**Pythium insidiosum culture filtrate proteins at 37 °C versus 25 °C**

Pythium insidiosum, the oomycete that causes pythiosis, must tolerate mammalian body temperature to infect its hosts. A clinical isolate was grown for a week in Sabouraud dextrose broth at either 37 °C or ambient 25 °C. Proteins released into the cell-free, concentrated culture filtrate were then compared between the two temperatures.

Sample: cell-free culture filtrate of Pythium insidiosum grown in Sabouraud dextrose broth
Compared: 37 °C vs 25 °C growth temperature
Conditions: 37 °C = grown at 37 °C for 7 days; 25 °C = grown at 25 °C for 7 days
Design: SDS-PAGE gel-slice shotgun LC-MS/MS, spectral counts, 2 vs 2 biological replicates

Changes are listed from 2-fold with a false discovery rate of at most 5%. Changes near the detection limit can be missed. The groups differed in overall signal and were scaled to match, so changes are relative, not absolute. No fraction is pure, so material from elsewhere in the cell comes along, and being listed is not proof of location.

Of 100 proteins tested, 7 were higher and 2 lower in “37 °C” than in “25 °C”.

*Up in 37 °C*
Elicitin (P43SY_003512) [A0AAD5L9D0]: 16x, 2/2 agree, q=0.02.

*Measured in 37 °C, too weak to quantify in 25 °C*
Secreted protein (P43SY_003259) [A0AAD5LY09]: 2/2 replicates; Peptidyl-prolyl cis-trans isomerase (P43SY_004332) [A0AAD5LTR3]: 2/2 replicates; ATP synthase subunit beta (P43SY_001033) [A0AAD5Q6R7]: 2/2 replicates; Elicitin (P43SY_010850) [A0AAD5Q2V7]: 2/2 replicates; isocitrate dehydrogenase (NADP(+)) (P43SY_006377) [A0AAD5M3P2]: 2/2 replicates; Annexin (P43SY_001943) [A0AAD5LT56]: 2/2 replicates.

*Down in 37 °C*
Apple domain-containing protein (P43SY_011632) [A0AAD5L558]: 82x, 2/2 agree, q=0.01; Hsp70-like protein (P43SY_004455) [A0AAD5QBK3]: 33x, 2/2 agree, q=0.02.

Two elicitins and a peptidyl-prolyl cis-trans isomerase are among the proteins higher at 37 °C, while an Hsp70-like protein and an Apple domain-containing protein are much lower. Several normally intracellular proteins, including ATP synthase subunit beta, NADP-dependent isocitrate dehydrogenase and annexin, were detected only at 37 °C. That could reflect more leakage or lysis of hyphae at the higher temperature rather than true secretion.